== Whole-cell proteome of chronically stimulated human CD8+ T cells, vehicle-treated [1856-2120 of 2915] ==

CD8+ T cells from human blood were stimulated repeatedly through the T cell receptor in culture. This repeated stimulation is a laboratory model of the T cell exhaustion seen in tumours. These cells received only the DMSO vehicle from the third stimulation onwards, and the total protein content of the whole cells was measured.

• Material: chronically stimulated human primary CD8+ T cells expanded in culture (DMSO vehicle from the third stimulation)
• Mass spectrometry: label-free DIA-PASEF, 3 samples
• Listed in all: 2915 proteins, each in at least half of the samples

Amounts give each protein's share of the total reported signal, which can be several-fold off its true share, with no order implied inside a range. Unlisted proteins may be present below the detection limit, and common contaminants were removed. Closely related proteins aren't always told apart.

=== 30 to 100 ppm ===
AP2-associated protein kinase 1 (AAK1); Angio-associated migratory cell protein (AAMP); Alanine--tRNA ligase, mitochondrial (AARS2); ATP-binding cassette sub-family B member 10, mitochondrial (ABCB10); Phosphatidylserine lipase ABHD16A (ABHD16A); BRISC complex subunit Abraxas 2 (ABRAXAS2); Cytoplasmic aconitate hydratase (ACO1); Acyl-coenzyme A thioesterase 1 (ACOT1); Lysosomal acid phosphatase (ACP2).
Beta-centractin (ACTR1B); 1-acyl-sn-glycerol-3-phosphate acyltransferase epsilon (AGPAT5); AP-1 complex subunit gamma-like 2 (AP1G2); AP-3 complex subunit delta-1 (AP3D1); ADP-ribosylation factor-like protein 2 (ARL2); Probable bifunctional dTTP/UTP pyrophosphatase/methyltransferase protein (ASMTL); ATP synthase mitochondrial F1 complex assembly factor 2 (ATPAF2); Bargin (BARGIN/SH3BP1); Branched-chain-amino-acid aminotransferase, mitochondrial (BCAT2).
Dehydrogenase/reductase SDR family member 6 (BDH2); Myc box-dependent-interacting protein 1 (BIN1); Ribosome biogenesis protein BRX1 homolog (BRIX1); Protein BUD31 homolog (BUD31); UPF0696 protein C11orf68 (C11orf68); Calcium/calmodulin-dependent protein kinase type IV (CAMK4); Calcium-regulated heat-stable protein 1 (CARHSP1); Calpastatin (CAST); CD2 antigen cytoplasmic tail-binding protein 2 (CD2BP2).
T-cell surface glycoprotein CD3 gamma chain (CD3G); T-cell differentiation antigen CD6 (CD6); Cell division cycle protein 23 homolog (CDC23); Cell surface hyaluronidase CEMIP2 (CEMIP2); Coiled-coil-helix-coiled-coil-helix domain-containing protein 2 (CHCHD2); MICOS complex subunit MIC19 (CHCHD3); Charged multivesicular body protein 4a (CHMP4A); Charged multivesicular body protein 4b (CHMP4B); Anamorsin (CIAPIN1).
Cold-inducible RNA-binding protein (CIRBP); ATP-dependent clpX-like chaperone, mitochondrial (CLPX); CCR4-NOT transcription complex subunit 3 (CNOT3); COMM domain-containing protein 3 (COMMD3); Cytochrome c oxidase subunit 5B, mitochondrial (COX5B); Cytokine receptor-like factor 3 (CRLF3); Cathepsin S (CTSS); Cytochrome P450 1B1 (CYP1B1); Dynactin subunit 4 (DCTN4).
D-dopachrome decarboxylase (DDT); ATP-dependent RNA helicase DDX50 (DDX50); Probable ATP-dependent RNA helicase DDX60 (DDX60); Dihydroorotate dehydrogenase (quinone), mitochondrial (DHODH); Dehydrogenase/reductase SDR family member 4 (DHRS4); Dimethyladenosine transferase (DIMT1); DnaJ homolog subfamily C member 8 (DNAJC8); Dedicator of cytokinesis protein 2 (DOCK2); Deoxyhypusine hydroxylase (DOHH).
UDP-N-acetylglucosamine--dolichyl-phosphate N-acetylglucosaminephosphotransferase (DPAGT1); Dipeptidyl peptidase 2 (DPP7); Dihydropyrimidinase-related protein 4 (DPYSL4); Dr1-associated corepressor (DRAP1); Developmentally-regulated GTP-binding protein 1 (DRG1); Developmentally-regulated GTP-binding protein 2 (DRG2); Dynein light chain 1, cytoplasmic (DYNLL1); E3 SUMO-protein ligase EGR2 (EGR2); Zinc phosphodiesterase ELAC protein 2 (ELAC2).
Elongator complex protein 1 (ELP1); ER membrane protein complex subunit 1 (EMC1); Epidermal growth factor receptor substrate 15 (EPS15); Exosome complex component RRP46 (EXOSC5); FAS-associated factor 1 (FAF1); Oxaloacetate tautomerase FAHD1, mitochondrial (FAHD1); Constitutive coactivator of PPAR-gamma-like protein 1 (FAM120A); Protein FAM98A (FAM98A); Peptidyl-prolyl cis-trans isomerase FKBP1A (FKBP1A).
Protein farnesyltransferase/geranylgeranyltransferase type-1 subunit alpha (FNTA); Alpha-ketoglutarate-dependent dioxygenase FTO (FTO); pre-rRNA 2'-O-ribose RNA methyltransferase FTSJ3 (FTSJ3); Polypeptide N-acetylgalactosaminyltransferase 2 (GALNT2); GTPase-activating protein and VPS9 domain-containing protein 1 (GAPVD1); Guanylate-binding protein 4 (GBP4); Guanylate-binding protein 5 (GBP5); Glutamate--cysteine ligase catalytic subunit (GCLC); Glutamate--cysteine ligase regulatory subunit (GCLM).
Gem-associated protein 5 (GEMIN5); ARF GTPase-activating protein GIT2 (GIT2); Beta-galactosidase (GLB1); GDP-mannose 4,6 dehydratase (GMDS); Guanine nucleotide-binding protein G(s) subunit alpha isoforms short (GNAS); N-acetylglucosamine-6-sulfatase (GNS); Golgin subfamily A member 7 (GOLGA7); Gephyrin (GPHN); GPN-loop GTPase 1 (GPN1).
Glutathione peroxidase 1 (GPX1); Transcription initiation factor IIB (GTF2B); General transcription factor 3C polypeptide 5 (GTF3C5); Glycogen [starch] synthase, muscle (GYS1); GDH/6PGL endoplasmic bifunctional protein (H6PD); Holocytochrome c-type synthase (HCCS); Histone deacetylase 7 (HDAC7); Adenosine 5'-monophosphoramidase HINT2 (HINT2); High mobility group protein B2 (HMGB2).
Hydroxysteroid dehydrogenase-like protein 2 (HSDL2); Isoamyl acetate-hydrolyzing esterase 1 homolog (IAH1); Inducible T-cell costimulator (ICOS); Intraflagellar transport protein 25 homolog (IFT25); Immunoglobulin-binding protein 1 (IGBP1); Cytokine receptor common subunit gamma (IL2RG); Inosine-5'-monophosphate dehydrogenase 1 (IMPDH1); Importin-9 (IPO9); Ras GTPase-activating-like protein IQGAP2 (IQGAP2).
Iron-responsive element-binding protein 2 (IREB2); Immunity-related GTPase family Q protein (IRGQ); Interferon-stimulated gene 20 kDa protein (ISG20); Inositol 1,4,5-trisphosphate-gated calcium channel ITPR1 (ITPR1); Protein IWS1 homolog (IWS1); Lysine-specific histone demethylase 1A (KDM1A); Importin subunit alpha-3 (KPNA4); Serine beta-lactamase-like protein LACTB, mitochondrial (LACTB); La-related protein 4B (LARP4B).
Lysocardiolipin acyltransferase 1 (LCLAT1); Lipopolysaccharide-responsive and beige-like anchor protein (LRBA); U6 snRNA-associated Sm-like protein LSm1 (LSM1); Protein LSM12 (LSM12); Protein LSM14 homolog A (LSM14A); U6 snRNA-associated Sm-like protein LSm7 (LSM7); Complex III assembly factor LYRM7 (LYRM7); Protein LZIC (LZIC); m-AAA protease-interacting protein 1, mitochondrial (MAIP1).
Mitochondrial antiviral-signaling protein (MAVS); Methylcrotonoyl-CoA carboxylase subunit alpha, mitochondrial (MCCC1); Microfibrillar-associated protein 1 (MFAP1); Alpha-1,6-mannosyl-glycoprotein 2-beta-N-acetylglucosaminyltransferase (MGAT2); Glutathione S-transferase 3, mitochondrial (MGST3); Proliferation marker protein Ki-67 (MKI67); Double-strand break repair protein MRE11 (MRE11); Large ribosomal subunit protein bL19m (MRPL19); Large ribosomal subunit protein uL22m (MRPL22).
Large ribosomal subunit protein mL37 (MRPL37); Large ribosomal subunit protein mL39 (MRPL39); Large ribosomal subunit protein mL44 (MRPL44); Large ribosomal subunit protein uL29m (MRPL47); Metallothionein-2 (MT2A/MT1G/MT1X); Marginal zone B- and B1-cell-specific protein (MZB1); NAD(P)H-hydrate epimerase (NAXE); Nck-associated protein 1-like (NCKAP1L); NCK-interacting protein with SH3 domain (NCKIPSD).
Protein NDRG1 (NDRG1); NADH dehydrogenase [ubiquinone] flavoprotein 1, mitochondrial (NDUFV1); Adaptin ear-binding coat-associated protein 2 (NECAP2); Negative elongation factor C/D (NELFCD); NFATC2-interacting protein (NFATC2IP); NHL repeat-containing protein 2 (NHLRC2); 60S ribosome subunit biogenesis protein NIP7 homolog (NIP7); Protein NipSnap homolog 2 (NIPSNAP2); Deaminated glutathione amidase (NIT1).
Neuroplastin (NPTN); Cytosolic Fe-S cluster assembly factor NUBP2 (NUBP2); NudC domain-containing protein 2 (NUDCD2); NudC domain-containing protein 3 (NUDCD3); Oxidized purine nucleoside triphosphate hydrolase (NUDT1); Bis(5'-nucleosyl)-tetraphosphatase [asymmetrical] (NUDT2); Diphosphoinositol polyphosphate phosphohydrolase 2 (NUDT4); Nuclear pore complex protein Nup214 (NUP214); 2'-5'-oligoadenylate synthase 1 (OAS1).
Prolyl 3-hydroxylase OGFOD1 (OGFOD1); Dynamin-like GTPase OPA1, mitochondrial (OPA1); Oxysterol-binding protein-related protein 3 (OSBPL3); Poly(A)-specific ribonuclease PARN (PARN); PCI domain-containing protein 2 (PCID2); Phosducin-like protein 3 (PDCL3); ATP-dependent 6-phosphofructokinase, muscle type (PFKM); Peptidyl-prolyl cis-trans isomerase NIMA-interacting 1 (PIN1); Phosphatidylinositol 5-phosphate 4-kinase type-2 alpha (PIP4K2A).
Phosphatidylinositol transfer protein alpha isoform (PITPNA); Serine/threonine-protein kinase N1 (PKN1); Phospholipid scramblase 1 (PLSCR1); Protein O-glucosyltransferase 3 (POGLUT3); DNA polymerase delta subunit 2 (POLD2); DNA-directed RNA polymerase II subunit RPB3 (POLR2C); Serine/threonine-protein phosphatase 2A 65 kDa regulatory subunit A beta isoform (PPP2R1B); Serine/threonine-protein phosphatase 4 regulatory subunit 3A (PPP4R3A); Protein kinase C alpha type (PRKCA).
Protein kinase C theta type (PRKCQ); Pre-mRNA-processing factor 40 homolog A (PRPF40A); Protein PRRC1 (PRRC1); Protein PRRC2C (PRRC2C); Paraspeckle component 1 (PSPC1); Transcriptional regulator protein Pur-beta (PURB); Ras-related protein Rab-38 (RAB38); Ras-related protein Rab-8B (RAB8B); Rab-like protein 6 (RABL6).
Double-strand-break repair protein rad21 homolog (RAD21); mRNA export factor RAE1 (RAE1); Retinoblastoma-binding protein 5 (RBBP5); RNA-binding protein 42 (RBM42); Reticulocalbin-2 (RCN2); Mitochondrial Rho GTPase 2 (RHOT2); Receptor-interacting serine/threonine-protein kinase 1 (RIPK1); mRNA cap guanine-N(7) methyltransferase (RNMT); Small ribosomal subunit protein eS28 (RPS28).
Pseudouridylate synthase RPUSD2 (RPUSD2); Ras-related GTP-binding protein C (RRAGC); Ribosome-binding protein 1 (RRBP1); RRP12-like protein (RRP12); U3 small nucleolar RNA-interacting protein 2 (RRP9); Sterile alpha motif domain-containing protein 9 (SAMD9); SAM domain-containing protein SAMSN-1 (SAMSN1); SR-related and CTD-associated factor 4 (SCAF4); Secretory carrier-associated membrane protein 2 (SCAMP2).
Saccharopine dehydrogenase-like oxidoreductase (SCCPDH); Sterol carrier protein 2 (SCP2); SCY1-like protein 2 (SCYL2); Stromal cell-derived factor 2-like protein 1 (SDF2L1); Protein transport protein Sec24A (SEC24A); Sideroflexin-3 (SFXN3); SH2 domain-containing protein 1A (SH2D1A); Serine hydroxymethyltransferase, cytosolic (SHMT1); Monocarboxylate transporter 1 (SLC16A1).
Tricarboxylate transport protein, mitochondrial (SLC25A1); Sodium-coupled neutral amino acid symporter 1 (SLC38A1); Schlafen family member 5 (SLFN5); STE20-like serine/threonine-protein kinase (SLK); Mothers against decapentaplegic homolog 2 (SMAD2); SWI/SNF-related matrix-associated actin-dependent regulator of chromatin subfamily A member 5 (SMARCA5); SWI/SNF complex subunit SMARCC2 (SMARCC2); SWI/SNF-related matrix-associated actin-dependent regulator of chromatin subfamily E member 1 (SMARCE1); Structural maintenance of chromosomes protein 2 (SMC2).
SNARE-associated protein Snapin (SNAPIN); Small nuclear ribonucleoprotein F (SNRPF); Sorting nexin-2 (SNX2); Sorting nexin-6 (SNX6); Signal peptide peptidase-like 2A (SPPL2A); Signal recognition particle receptor subunit alpha (SRPRA); RNA polymerase II subunit A C-terminal domain phosphatase SSU72 (SSU72); Double-stranded RNA-binding protein Staufen homolog 1 (STAU1); Serine/threonine-protein kinase 10 (STK10).
SUN domain-containing protein 2 (SUN2); Deoxyribonuclease TATDN1 (TATDN1); TBC1 domain family member 15 (TBC1D15); TBC1 domain family member 4 (TBC1D4); F-box-like/WD repeat-containing protein TBL1XR1 (TBL1XR1); Trimethylguanosine synthase (TGS1); Cytotoxic granule associated RNA binding protein TIA1 (TIA1); Transmembrane 9 superfamily member 3 (TM9SF3); Transmembrane emp24 domain-containing protein 4 (TMED4).
Target of EGR1 protein 1 (TOE1); DNA topoisomerase 2-alpha (TOP2A); Torsin-1B (TOR1B); EKC/KEOPS complex subunit TP53RK (TP53RK); TSC22 domain family protein 4 (TSC22D4); Tumor susceptibility gene 101 protein (TSG101); Translin-associated protein X (TSNAX); Thioredoxin, mitochondrial (TXN2); Thioredoxin reductase 2, mitochondrial (TXNRD2).
Ubiquitin-associated protein 2-like (UBAP2L); Ubiquitin-associated and SH3 domain-containing protein A (UBASH3A); Ubiquitin-protein ligase E3C (UBE3C); Ubiquitin conjugation factor E4 A (UBE4A); Ubiquitin-like domain-containing CTD phosphatase 1 (UBLCP1); Putative E3 ubiquitin-protein ligase UBR7 (UBR7); Ubiquitin carboxyl-terminal hydrolase isozyme L3 (UCHL3); Protein unc-13 homolog D (UNC13D); Cytochrome b-c1 complex subunit 7 (UQCRB).
WASH complex subunit 3 (WASHC3); WD repeat-containing protein 5 (WDR5); tRNA (34-2'-O)-methyltransferase regulator WDR6 (WDR6); Lymphotactin (XCL1/XCL2).